DCN1-like protein 5 (Dcun1d5) in Mus musculus [Q9CXV9]

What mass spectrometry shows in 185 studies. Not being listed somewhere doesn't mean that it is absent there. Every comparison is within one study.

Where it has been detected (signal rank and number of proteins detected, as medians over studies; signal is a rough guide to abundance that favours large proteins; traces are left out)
* hippocampal slice culture — rank 510 of 1700 (1 study)
* MII oocytes — rank 1100 of 5200 (2 studies, 920 to 1400)
* late 1-cell embryo — rank 1200 of 5200 (2 studies, 1200 to 1300)
* BMA3.1A7 cells — rank 1600 of 5500 (1 study)
* late 2-cell embryo — rank 1600 of 5200 (2 studies, 1500 to 1700)
* morula — rank 1700 of 4300 (2 studies, 1600 to 1800)
* neural stem cells — rank 2100 of 6200 (2 studies, 2000 to 2200)
* pancreatic epithelial cells — rank 2000 of 5400 (1 study)
* pancreatic cancer organoids — rank 2000 of 5100 (1 study)
* Pfa1 cells — rank 1800 of 4100 (1 study)
* hematopoietic progenitor cells — rank 2400 of 6600 (1 study)
* blastocyst — rank 2000 of 4400 (3 studies, 1200 to 2900)
* spinal cord stem cell cultures — rank 2100 of 4900 (1 study)
* thymus — rank 2700 of 7900 (2 studies, 2600 to 2800)
* activated B cells — rank 2700 of 7800 (2 studies, 2100 to 3300)
* round spermatids — rank 2600 of 7000 (1 study)
* RAW264.7 cells (Mus musculus with Streptococcus suis) — rank 1600 of 2800 (1 study)
* pancreatic cancer cells — rank 2600 of 7100 (1 study)
* anterior presomitic mesoderm — rank 2700 of 7500 (1 study)
* lung adenocarcinoma cells — rank 2300 of 5500 (1 study)
* immortalized macrophages — rank 2200 of 4900 (1 study)
* RAW264.7 cells — rank 2300 of 5300 (3 studies, 1900 to 2900)
* embryo — rank 2400 of 5400 (2 studies, 1300 to 3500)
* neocortex — rank 2400 of 5100 (1 study)
* somites — rank 2800 of 7500 (1 study)
* CD8+ T cells — rank 2800 of 6900 (10 studies, middle half 2400 to 3000)
* spermatocytes — rank 2800 of 7000 (1 study)
* Th2 cells — rank 2900 of 7200 (2 studies, 2700 to 3100)
* primary myoblasts — rank 2600 of 6000 (1 study)
* J774A.1 cells — rank 2600 of 5900 (1 study)
* immortalized bone marrow-derived macrophages — rank 2500 of 5400 (2 studies, 2200 to 2800)
* posterior presomitic mesoderm — rank 2900 of 7400 (1 study)
* muscle satellite cells — rank 1800 of 2700 (1 study)
* tenocytes — rank 2700 of 6200 (1 study)
* pericytes — rank 2500 of 5000 (1 study)
* NIH-3T3 cells — rank 2900 of 6800 (3 studies, 1900 to 3000)
* CLU177 cells — rank 2300 of 4100 (1 study)
* small cell lung cancer cells — rank 2700 of 5700 (1 study)
* T-cell blasts — rank 2300 of 4100 (1 study)
* gastruloids — rank 2500 of 5000 (1 study)
* forebrain excitatory neurons — rank 2500 of 4700 (1 study)
* Ba/F3 cells — rank 2700 of 5300 (2 studies, 2600 to 2800)
* ML-1 cells — rank 3100 of 7000 (1 study)
* C2C12 myotubes — rank 2300 of 3600 (1 study)
* head — rank 2900 of 5800 (1 study)
* retinal progenitor cells — rank 2600 of 4700 (1 study)
* B16-F10 cells — rank 3300 of 7400 (1 study)
* bone marrow — rank 3400 of 7600 (2 studies, 2700 to 4100)
* embryonic fibroblasts — rank 3100 of 6500 (16 studies, middle half 2400 to 3400)
* embryonic cerebral cortex — rank 3100 of 6200 (2 studies, 3000 to 3200)
* embryonic stem cells — rank 3000 of 5700 (16 studies, middle half 2500 to 3200)
* lymph node T cells — rank 3300 of 7000 (1 study)
* T cells — rank 3200 of 6800 (2 studies, 2900 to 3500)
* ovary — rank 3600 of 7900 (1 study)
* CD4+ T cells — rank 3400 of 7100 (6 studies, 2900 to 3900)
* cytotoxic T cells — rank 3300 of 6600 (5 studies, 2800 to 4600)
* LLC cells — rank 3000 of 5500 (1 study)
* IMG microglial cells — rank 3600 of 7700 (2 studies, 2900 to 4300)
* bone marrow pro/pre-B cells — rank 2600 of 4200 (1 study)
* MH22a cells — rank 3300 of 6300 (1 study)
* BV-2 cells — rank 3300 of 6200 (3 studies, 2300 to 3800)
* cortical neurons — rank 3300 of 6200 (2 studies, 2700 to 3900)
* blood progenitor cells — rank 3800 of 8300 (1 study)
* muscle stem cells — rank 3500 of 6900 (1 study)
* N9 microglia — rank 3400 of 6300 (1 study)
* iKras PDAC cells — rank 3100 of 5100 (1 study)
* testis — rank 3500 of 6600 (6 studies, 2800 to 4500)
* microglia — rank 3700 of 7000 (5 studies, 2900 to 4600)
* colon epithelial cells — rank 3000 of 4700 (1 study)
* retina — rank 3600 of 6700 (4 studies, 2500 to 5100)
* cortex — rank 3700 of 6700 (1 study)
* B16 cells — rank 3400 of 5600 (1 study)
* hippocampal neurons — rank 4000 of 8000 (1 study)
* LM3 cells — rank 3400 of 5800 (1 study)
* marginal zone B cells — rank 3200 of 4900 (1 study)
* splenic marginal zone B cells — rank 3200 of 4900 (1 study)
* Hoxb8 progenitor cells — rank 3200 of 4800 (1 study)
* spermatogonia — rank 4000 of 7300 (1 study)
* pancreatic islets — rank 4400 of 8500 (2 studies, 4300 to 4500)
* NSC-34 cells — rank 3800 of 6300 (1 study)
* bEnd.3 cells — rank 3500 of 5300 (2 studies, 3100 to 3800)
* spleen — rank 4300 of 8200 (6 studies, 3000 to 5700)
* pluripotent stem cells — rank 4000 of 7000 (1 study)
* C2C12 cells — rank 4200 of 7200 (1 study)
* brain — rank 4100 of 6700 (5 studies, 2500 to 5300)
* cerebellum — rank 4100 of 6300 (4 studies, 3700 to 4700)
* spinal cord macrophages — rank 4700 of 8400 (1 study)
* bone marrow-derived macrophages — rank 4600 of 7800 (3 studies, 3900 to 5100)
* MutuDC cells — rank 4200 of 6400 (1 study)
* liver — rank 4800 of 8600 (3 studies, 4700 to 5500)
* hippocampus — rank 4300 of 6800 (3 studies, 3800 to 5500)
* hepatoma cells — rank 4800 of 8600 (1 study)
* gonadal adipose tissue — rank 4200 of 6400 (1 study)
* mini-oocytes — rank 4200 of 6000 (1 study)
* small intestine — rank 4500 of 6900 (1 study)
* colon — rank 5300 of 9400 (2 studies, 4700 to 5900)
* glomeruli — rank 5400 of 9700 (1 study)
* kidney — rank 4600 of 6800 (3 studies, 3100 to 4900)
* stomach — rank 4900 of 7700 (2 studies, 4500 to 5300)
* lung — rank 5200 of 8800 (4 studies, 4300 to 6400)
* B cells — rank 4600 of 7000 (2 studies, 4200 to 5000)
* intestine — rank 4900 of 7800 (2 studies, 4400 to 5500)
* large intestine — rank 4800 of 7300 (1 study)
* Hepa 1-6 cells — rank 5000 of 7800 (1 study)
* cerebral cortex — rank 4800 of 7000 (1 study)
* MIN6 cells — rank 5300 of 8300 (1 study)
* podocytes — rank 5100 of 7400 (1 study)

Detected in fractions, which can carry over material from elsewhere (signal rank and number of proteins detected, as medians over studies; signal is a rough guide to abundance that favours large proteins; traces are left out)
* embryonic stem cells, chromatin — rank 1400 of 7900 (1 study)
* bone marrow, cytoplasm — rank 1900 of 8000 (1 study)

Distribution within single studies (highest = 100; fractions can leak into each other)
* microglia 100, BV-2 cells 85, cultured microglia 14
* spleen 100, bone marrow 91, brain 74, gonadal adipose tissue 61, down to lung 47

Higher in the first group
* LPS + IL-4 stimulation vs naive — primary B cells from mouse lymph nodes, activated in culture — 2.8× (n=3)
* activated vs naive — primary B cells from mouse lymph nodes — 2.9× (n=3)
* LPS and IL-4 (24 h) vs naive — CD19+ B cells sorted from lymph nodes of adult C57BL/6 mice — 2× (n=3)
* anti-IgM (40 h) vs naive — B cells purified from lymph nodes of adult C57BL/6 mice — 1.9× (n=3)
* anti-IgM + anti-CD40 (40 h) vs naive — B cells purified from lymph nodes of adult C57BL/6 mice — 2.4× (n=3)
* anti-IgM + anti-CD40 + IL-4 (40 h) vs naive — B cells purified from lymph nodes of adult C57BL/6 mice — 1.9× (n=3)
* anti-IgM + IL-4 (40 h) vs naive — B cells purified from lymph nodes of adult C57BL/6 mice — 1.6× (n=3)
* CD3/CD28 stimulation for 48 h vs not stimulated, Foxk1 knockout — CD8+ T cells from wild-type mice — 2.4× (n=4)
* Lonp1 siRNA knockdown vs non-targeting siRNA, both in Clpp knockout cells — immortalized mouse embryonic fibroblasts — quantified only in CLPP KO + LONP1 KD (n=3)
* serum/LIF steady state vs 2iL ground state — mouse E14Tg2a embryonic stem cells — 1.6× (n=3)
* epiblast-like stem cells (72 h) vs 2iL ground state — mouse E14Tg2a embryonic stem cells — 1.6× (n=3)
* epiblast-like cells (48 h differentiation) vs naive embryonic stem cells, both wild type — epiblast-like cells differentiated for 48 h from mouse J1 embryonic stem cells vs naive mouse J1 embryonic stem cells cultured in 2i/LIF — 2× (n=3)
* extracellular Kdo2-lipid A (1 ng/mL, 24 h) vs untreated — immortalized bone-marrow-derived macrophages from mice — 2.1× (n=3)
* Pam3CSK4 priming then transfected Kdo2-lipid A vs untreated — immortalized bone-marrow-derived macrophages from mice — 1.8× (n=3)
* Pam3CSK4 priming then transfected lipid IVa vs untreated — immortalized bone-marrow-derived macrophages from mice — 1.8× (n=3)
* Mycobacterium tuberculosis infection (MOI 5, 24 h) vs uninfected — J774.2 mouse macrophage cells — 1.8× (n=3)
* Foxn1 overexpression vs GFP control, both in normoxia — cultured mouse keratinocytes co-cultured with dermal fibroblasts — 1.6×
* Foxn1 overexpression vs GFP control, both in hypoxia — cultured mouse keratinocytes co-cultured with dermal fibroblasts — 2×
* cerulein-induced acute pancreatitis vs sham — pancreas of mice — 1.6× (n=6)

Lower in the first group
* Eif4a1 knockout vs wild type — splenic B cells from Cd23-cre mice activated for 24 h on CD40L-expressing feeder cells with IL-4 — 1.7× (n=3)
* quizartinib (24 h) vs untreated — mouse Ba/F3 cells expressing FLT3-ITD with the insertion in the juxtamembrane domain — 1.8× (n=4)
* quizartinib (24 h) vs untreated — mouse Ba/F3 cells expressing FLT3-ITD with the insertion in the tyrosine kinase domain — 1.6× (n=4)
* 4 weeks vs 1 week of age — brain of C57BL/6J mice — 1.5× (n=9)
* cycloheximide (12 h) vs untreated (12 h) — cultured early preimplantation embryos of mice — 1.7× (n=2)
* Clpp knockout vs control, both with non-targeting siRNA — immortalized mouse embryonic fibroblasts — quantified only in control (n=3)
* 50 nM rapamycin (40 h) vs DMSO in Elp3 knockout cells — mouse EPP2 pancreatic cancer cells with doxycycline-induced Cas9 — 1.5× (n=5)
* 4 weeks vs 1 week of age — kidney of C57BL/6J mice — 2.4× (n=10)
* IL-4 vs untreated — cultured primary mouse mast cells — 1.6× (n=4)

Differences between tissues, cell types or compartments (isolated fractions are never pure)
* cerebellum vs frontal cortex — Mus musculus — 1.7× higher (n=8)